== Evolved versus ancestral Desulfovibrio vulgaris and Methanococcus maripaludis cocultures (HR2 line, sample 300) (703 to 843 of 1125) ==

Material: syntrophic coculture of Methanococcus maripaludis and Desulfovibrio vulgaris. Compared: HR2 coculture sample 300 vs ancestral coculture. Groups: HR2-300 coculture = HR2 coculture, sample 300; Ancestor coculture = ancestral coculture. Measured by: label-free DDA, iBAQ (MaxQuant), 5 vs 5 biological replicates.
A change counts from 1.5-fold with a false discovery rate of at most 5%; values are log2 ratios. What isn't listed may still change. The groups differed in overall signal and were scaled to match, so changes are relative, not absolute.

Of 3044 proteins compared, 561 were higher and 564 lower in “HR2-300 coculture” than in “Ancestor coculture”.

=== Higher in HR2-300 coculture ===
Gene	Protein id	Protein name	Organism	Log2 fold change	Consistent replicates
MMP0929	Q6LYQ9	Methyl-accepting chemotaxis protein (MCP)	Methanococcus maripaludis	+1.1	5/5
glnN	Q72CM5	Glutamine synthetase, type III	Nitratidesulfovibrio vulgaris	+1.1	5/5
gcvH	Q72C58	Glycine cleavage system H protein	Nitratidesulfovibrio vulgaris	+1.0	5/5
porE	Q6LX49	Conserved archaeal protein, pyruvate oxidoreductase-associated	Methanococcus maripaludis	+1.0	5/5
DVU_2590	Q728L3	Sensory box protein	Nitratidesulfovibrio vulgaris	+1.0	5/5
ahbD	Q72DS4	AdoMet-dependent heme synthase	Nitratidesulfovibrio vulgaris	+1.0	5/5
DVU_2092	Q72AA5	ThiF family protein	Nitratidesulfovibrio vulgaris	+1.0	5/5
hup-2	Q72E15	DNA-binding protein HU	Nitratidesulfovibrio vulgaris	+1.0	5/5
tnaA	Q729Z3	Tryptophanase	Nitratidesulfovibrio vulgaris	+1.0	5/5
DVU_3231	Q726C2	Flagella-associated GTP-binding protein	Nitratidesulfovibrio vulgaris	+1.0	5/5
porB	Q72BR4	Pyruvate ferredoxin oxidoreductase, beta subunit	Nitratidesulfovibrio vulgaris	+1.0	5/5
DVU_0547	Q72EN0	High-affinity branched chain amino acid ABC transporter, periplasmic branched chain amino acid-binding protein	Nitratidesulfovibrio vulgaris	+1.0	5/5
DVU_2785	Q727S0	Transcriptional regulator, GntR family	Nitratidesulfovibrio vulgaris	+1.0	5/5
pgk	P62412	Phosphoglycerate kinase	Nitratidesulfovibrio vulgaris	+1.0	5/5
DVU_0064	Q72FZ9	Outer membrane protein beta-barrel domain-containing protein	Nitratidesulfovibrio vulgaris	+1.0	5/5
hisA	P62353	1-(5-phosphoribosyl)-5-[(5-phosphoribosylamino)methylideneamino] imidazole-4-carboxamide isomerase	Nitratidesulfovibrio vulgaris	+1.0	5/5
MMP0458	Q6M015	GH3 auxin-responsive promoter	Methanococcus maripaludis	+1.0	5/5
ade	Q72EX7	Adenine deaminase	Nitratidesulfovibrio vulgaris	+1.0	5/5
DVU_1530	Q72BV4	Metallo-beta-lactamase family protein	Nitratidesulfovibrio vulgaris	+1.0	5/5
DVU_1937	Q72AQ5	Phosphonate ABC transporter, periplasmic phosphonate-binding protein, putative	Nitratidesulfovibrio vulgaris	+1.0	5/5
fabH	Q72CS6	Beta-ketoacyl-[acyl-carrier-protein] synthase III	Nitratidesulfovibrio vulgaris	+1.0	5/5
atpG	Q72E03	ATP synthase gamma chain	Nitratidesulfovibrio vulgaris	+1.0	5/5
DVU_1102	Q72D29	Baseplate assembly protein, putative	Nitratidesulfovibrio vulgaris	+1.0	2/2
DVU_2330	Q729M0	Iron-sulfur cluster carrier protein	Nitratidesulfovibrio vulgaris	+1.0	5/5
uvrB	Q72BN0	UvrABC system protein B	Nitratidesulfovibrio vulgaris	+1.0	5/5
leuS	Q72CT7	Leucine--tRNA ligase	Nitratidesulfovibrio vulgaris	+1.0	5/5
mfd	Q72AT7	Transcription-repair-coupling factor	Nitratidesulfovibrio vulgaris	+1.0	5/5
DVU_2788	Q727R7	Transcriptional regulator, ArsR family	Nitratidesulfovibrio vulgaris	+1.0	4/5
DVU_2212	Q729Y5	MPT synthase subunit 2	Nitratidesulfovibrio vulgaris	+1.0	5/5
DVU_1783	Q72B55	Cysteine-rich domain protein	Nitratidesulfovibrio vulgaris	+1.0	5/5
acpS	Q72AT2	Holo-[acyl-carrier-protein] synthase	Nitratidesulfovibrio vulgaris	+1.0	4/4
phnC	Q72AQ6	Phosphonates import ATP-binding protein PhnC	Nitratidesulfovibrio vulgaris	+1.0	5/5
DVU_2201	Q729Z6	Alcohol dehydrogenase, iron-containing	Nitratidesulfovibrio vulgaris	+1.0	5/5
DVU_1156	Q72CX7	Sigma-54 dependent transcriptional regulator, putative/response regulator	Nitratidesulfovibrio vulgaris	+1.0	5/5
DVU_1109	Q72D22	ATPase domain protein	Nitratidesulfovibrio vulgaris	+1.0	5/5
DVU_1685	Q72BF1	Ribosomal RNA small subunit methyltransferase E	Nitratidesulfovibrio vulgaris	+0.9	5/5
DVU_0152	Q72FR1	Phosphoenolpyruvate synthase	Nitratidesulfovibrio vulgaris	+0.9	5/5
MMP1654	Q6LWQ3	Uncharacterized protein	Methanococcus maripaludis	+0.9	5/5
DVU_0595	Q72EI3	DrsE domain-containing protein	Nitratidesulfovibrio vulgaris	+0.9	5/5
DVU_0551	Q72EM6	High-affinity branched-chain amino acid ABC transporter ATP-binding protein	Nitratidesulfovibrio vulgaris	+0.9	5/5
pyrC	Q727F3	Dihydroorotase	Nitratidesulfovibrio vulgaris	+0.9	5/5
thiC	Q72C73	Thiamine biosynthesis protein ThiC	Nitratidesulfovibrio vulgaris	+0.9	5/5
DVU_0655	Q72EC3	PHP domain protein	Nitratidesulfovibrio vulgaris	+0.9	5/5
MMP0718	Q6LZB1	Uncharacterized protein	Methanococcus maripaludis	+0.9	5/5
rnj	Q72DQ3	Ribonuclease J	Nitratidesulfovibrio vulgaris	+0.9	5/5
DVU_0998	Q72DD1	Heptosyltransferase family protein	Nitratidesulfovibrio vulgaris	+0.9	4/5
DVU_0857	Q72DS2	Radical SAM domain protein	Nitratidesulfovibrio vulgaris	+0.9	5/5
DVU_3154	Q726F4	dITP/XTP pyrophosphatase	Nitratidesulfovibrio vulgaris	+0.9	5/5
MMP1288	Q6LXR1	Anhydromevalonate phosphate decarboxylase	Methanococcus maripaludis	+0.9	5/5
glpX	Q72BU5	Fructose-1,6-bisphosphatase	Nitratidesulfovibrio vulgaris	+0.9	5/5
MMP1406	Q6LXE5	Protein translation factor SUI1 homolog	Methanococcus maripaludis	+0.9	5/5
DVU_0843	Q72DT6	EPSP_synthase domain-containing protein	Nitratidesulfovibrio vulgaris	+0.9	5/5
MMP0267	Q6M0K3	Conserved hypothetical archaeal protein	Methanococcus maripaludis	+0.9	5/5
DVU_1933	Q72AQ9	Peptidase, PfpI family	Nitratidesulfovibrio vulgaris	+0.9	5/5
fliN	Q72G17	Flagellar motor switch protein FliN	Nitratidesulfovibrio vulgaris	+0.9	5/5
hemC	Q72AV0	Porphobilinogen deaminase	Nitratidesulfovibrio vulgaris	+0.9	5/5
DVU_1064	Q72D65	Aconitate hydratase A	Nitratidesulfovibrio vulgaris	+0.9	5/5
pyrH	Q6M086	Uridylate kinase	Methanococcus maripaludis	+0.9	5/5
DVU_0227	Q72FI6	YfbU family protein	Nitratidesulfovibrio vulgaris	+0.9	5/5
glyA	Q72CT0	Serine hydroxymethyltransferase	Nitratidesulfovibrio vulgaris	+0.9	5/5
DVU_1842	Q72AZ8	lipoprotein, putative	Nitratidesulfovibrio vulgaris	+0.9	5/5
DVU_1630	Q72BK5	PTS system, IIA component	Nitratidesulfovibrio vulgaris	+0.9	5/5
glgB	Q729V5	1,4-alpha-glucan branching enzyme GlgB	Nitratidesulfovibrio vulgaris	+0.9	5/5
trpD	Q72EV1	Anthranilate phosphoribosyltransferase	Nitratidesulfovibrio vulgaris	+0.9	5/5
DVU_2769	Q727T5	Nickel transport complex, NikM subunit, transmembrane	Nitratidesulfovibrio vulgaris	+0.9	5/5
DVU_1520	Q72BW4	Uncharacterized protein	Nitratidesulfovibrio vulgaris	+0.9	5/5
DVU_1458	Q72C26	Chemotaxis protein CheZ	Nitratidesulfovibrio vulgaris	+0.9	5/5
DVU_0348	Q72F66	Transferase	Nitratidesulfovibrio vulgaris	+0.9	5/5
MMP1212	Q6LXY2	Acetyl-CoA C-acetyltransferase	Methanococcus maripaludis	+0.9	5/5
MMP0532	Q6LZU1	Uncharacterized protein	Methanococcus maripaludis	+0.8	5/5

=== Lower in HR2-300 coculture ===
Symbol	Accession	Name	Matched species	Log2 fold change	Consistent replicates
DVU_0769	Q72E10	Pyridoxal kinase	Nitratidesulfovibrio vulgaris	-1.1	5/5
MMP1299	Q6LXQ0	Carbonic anhydrase	Methanococcus maripaludis	-1.0	5/5
MMP0608	Q6LZL6	2-hydroxyglutaryl-CoA dehydratase (Component A) related protein	Methanococcus maripaludis	-1.0	5/5
DVU_0018	Q72G42	Methyl-accepting chemotaxis protein, putative	Nitratidesulfovibrio vulgaris	-1.0	4/5
acs	Q72E31	Acetyl-CoA synthetase	Nitratidesulfovibrio vulgaris	-1.0	5/5
MMP0393	Q6M078	Phosphoesterase	Methanococcus maripaludis	-1.0	5/5
rpl15	Q6LXD1	Large ribosomal subunit protein uL15	Methanococcus maripaludis	-1.0	5/5
rpl29	Q6LXE6	Large ribosomal subunit protein uL29	Methanococcus maripaludis	-1.0	5/5
dop	Q6LZ44	Chymotrypsin serine protease, family S1	Methanococcus maripaludis	-1.0	5/5
DVU_1993	Q72AJ9	Cation-transporting ATPase, E1-E2 family	Nitratidesulfovibrio vulgaris	-1.0	5/5
hisS	P60921	Histidine--tRNA ligase	Methanococcus maripaludis	-1.0	5/5
DVU_3360	Q725R4	ParB family protein	Nitratidesulfovibrio vulgaris	-1.0	5/5
hslV	Q72BQ7	ATP-dependent protease subunit HslV	Nitratidesulfovibrio vulgaris	-1.0	5/5
DVU_2127	Q72A70	von Willebrand factor type A domain protein	Nitratidesulfovibrio vulgaris	-1.0	3/3
MMP0658	Q6LZH0	FeMo cofactor biosynthesis protein NifB	Methanococcus maripaludis	-1.0	5/5
DVU_0176	Q72FN7	Glycerophosphoryl diester phosphodiesterase family protein	Nitratidesulfovibrio vulgaris	-1.0	5/5
murG	Q728U8	UDP-N-acetylglucosamine--N-acetylmuramyl-(pentapeptide) pyrophosphoryl-undecaprenol N-acetylglucosamine transferase	Nitratidesulfovibrio vulgaris	-1.0	5/5
DVU_3214	Q726D9	Phosphoenolpyruvate synthase	Nitratidesulfovibrio vulgaris	-1.0	5/5
DVU_0767	Q72E12	Aminotransferase, class V	Nitratidesulfovibrio vulgaris	-1.0	5/5
DVU_2299	Q729Q1	Glycine/betaine/L-proline ABC transporter, ATP binding protein	Nitratidesulfovibrio vulgaris	-1.0	5/5
hisF	P62454	Imidazole glycerol phosphate synthase subunit HisF	Methanococcus maripaludis	-1.0	5/5
pspA	Q726W8	Phage shock protein A	Nitratidesulfovibrio vulgaris	-1.0	5/5
hrcA	Q72DW6	Heat-inducible transcription repressor HrcA	Nitratidesulfovibrio vulgaris	-1.0	5/5
eif6	Q6M156	Translation initiation factor 6	Methanococcus maripaludis	-1.0	5/5
MMP1494	Q6LX58	DUF366 family protein	Methanococcus maripaludis	-1.0	5/5
DVU_0462	Q72EV6	Bifunctional chorismate mutase/prephenate dehydratase	Nitratidesulfovibrio vulgaris	-1.0	5/5
DVU_1690	Q72BE6	Transcriptional regulator, TetR family	Nitratidesulfovibrio vulgaris	-1.0	5/5
rnpA	Q72D54	Ribonuclease P protein component	Nitratidesulfovibrio vulgaris	-1.0	4/4
DVU_2356	Q729J4	Membrane protein, putative	Nitratidesulfovibrio vulgaris	-1.0	4/4
DVU_3137	Q726H1	Oxidoreductase, short chain dehydrogenase/reductase family	Nitratidesulfovibrio vulgaris	-1.0	5/5
MMP0531	Q6LZU2	HEPN domain-containing protein	Methanococcus maripaludis	-1.0	4/4
secG	Q72BG0	Protein-export membrane protein SecG	Nitratidesulfovibrio vulgaris	-1.0	5/5
fwdD	Q6LXU9	Tungsten containing formylmethanofuran dehydrogenase, subunit D	Methanococcus maripaludis	-1.0	5/5
purB	Q727B3	Adenylosuccinate lyase	Nitratidesulfovibrio vulgaris	-1.0	5/5
pyrD	Q6M033	Dihydroorotate dehydrogenase	Methanococcus maripaludis	-1.0	5/5
MMP1067	Q6LYC4	Uncharacterized iron-sulfur protein MMP1067	Methanococcus maripaludis	-1.0	5/5
MMP1593	Q6LWW1	DUF1743 domain-containing protein	Methanococcus maripaludis	-1.0	5/5
DVU_3278	Q725Z5	Peptidase/PDZ domain protein	Nitratidesulfovibrio vulgaris	-1.0	5/5
DVU_3152	Q726F6	Histidine kinase	Nitratidesulfovibrio vulgaris	-1.0	5/5
DVU_0274	Q72FE0	Uncharacterized protein	Nitratidesulfovibrio vulgaris	-1.0	5/5
DVU_3308	Q725W7	UPF0173 metal-dependent hydrolase DVU_3308	Nitratidesulfovibrio vulgaris	-1.0	5/5
MMP0082	Q6M136	Glutamate synthase large subunit archaeal subunit 3	Methanococcus maripaludis	-1.0	5/5
speE	Q6LWX0	Polyamine aminopropyltransferase	Methanococcus maripaludis	-1.0	5/5
DVU_0773	Q72E06	Uncharacterized protein	Nitratidesulfovibrio vulgaris	-1.0	5/5
DVU_2773	Q727T1	Membrane protein, putative	Nitratidesulfovibrio vulgaris	-1.0	5/5
dcd	Q6LXC6	dCTP deaminase, dUMP-forming	Methanococcus maripaludis	-1.0	5/5
dnaB	Q72DH0	Replicative DNA helicase	Nitratidesulfovibrio vulgaris	-1.0	5/5
rpl30	Q6LXD2	Large ribosomal subunit protein uL30	Methanococcus maripaludis	-1.0	5/5
icd	Q72EU1	Isocitrate dehydrogenase (NADP(+))	Nitratidesulfovibrio vulgaris	-0.9	5/5
DVU_3171	P00131	Cytochrome c3	Nitratidesulfovibrio vulgaris	-0.9	5/5
truB	Q72ER4	tRNA pseudouridine synthase B	Nitratidesulfovibrio vulgaris	-0.9	5/5
MMP0070	Q6M147	Tungsten containing formylmethanofruran dehydrogenase subunit C-related protein	Methanococcus maripaludis	-0.9	5/5
DVU_1003	Q72DC6	DnaJ domain protein	Nitratidesulfovibrio vulgaris	-0.9	5/5
DVU_1804	Q72B34	Glycosyl transferase, group 1 family protein	Nitratidesulfovibrio vulgaris	-0.9	5/5
DVU_0838	Q72DU1	UPF0109 protein DVU_0838	Nitratidesulfovibrio vulgaris	-0.9	5/5
MMP1703	Q6LWK6	Conserved hypothetical archaeal protein	Methanococcus maripaludis	-0.9	5/5
DVU_1460	Q72C24	Uncharacterized protein	Nitratidesulfovibrio vulgaris	-0.9	5/5
DVU_0687	Q72E91	Aldehyde:ferredoxin oxidoreductase, tungsten-containing, putative	Nitratidesulfovibrio vulgaris	-0.9	5/5
rpoA1	Q6LXI8	DNA-directed RNA polymerase subunit	Methanococcus maripaludis	-0.9	5/5
DVU_0118	Q72FU5	Sigma-54 dependent transcriptional regulator/response regulator	Nitratidesulfovibrio vulgaris	-0.9	5/5
MMP0902	Q6LYT5	UPF0107 protein MMP0902	Methanococcus maripaludis	-0.9	5/5
rny	Q728D2	Ribonuclease Y	Nitratidesulfovibrio vulgaris	-0.9	5/5
DVU_0908	Q72DM1	Iron-sulfur cluster-binding protein, putative	Nitratidesulfovibrio vulgaris	-0.9	5/5
hdrA	Q6LWL2	H(2)/formate:CoB-CoM heterodisulfide,ferredoxin reductase subunit A	Methanococcus maripaludis	-0.9	5/5
rimM	Q72DU2	Ribosome maturation factor RimM	Nitratidesulfovibrio vulgaris	-0.9	5/5
folD	Q72F91	Bifunctional protein FolD	Nitratidesulfovibrio vulgaris	-0.9	5/5
secY	Q72CG0	Protein translocase subunit SecY	Nitratidesulfovibrio vulgaris	-0.9	5/5
DVU_0939	Q72DJ0	Uncharacterized protein	Nitratidesulfovibrio vulgaris	-0.9	5/5
rpl18	Q6LXD4	Large ribosomal subunit protein uL18	Methanococcus maripaludis	-0.9	5/5
purE	Q6M0I8	N5-carboxyaminoimidazole ribonucleotide mutase	Methanococcus maripaludis	-0.9	5/5
DVU_0971	Q72DF8	Molybdenum cofactor biosynthesis protein	Nitratidesulfovibrio vulgaris	-0.9	5/5